**3'-Dephospho-acetyl-CoA**

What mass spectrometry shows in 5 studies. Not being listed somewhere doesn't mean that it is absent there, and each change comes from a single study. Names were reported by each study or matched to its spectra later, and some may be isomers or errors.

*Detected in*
• right ventricle (Rattus norvegicus): 2 studies
• MDCK cells (Canis lupus familiaris): 1 study
• heart (Mus musculus): 1 study
• hippocampus (Rattus norvegicus): 1 study

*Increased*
• SC144 vs vehicle, both in monocrotaline rats — right ventricular free wall of adult male rats — 2.4x (n=10)

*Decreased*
• monocrotaline with vehicle vs control — right ventricular free wall of adult male rats — 1.5x (n=10)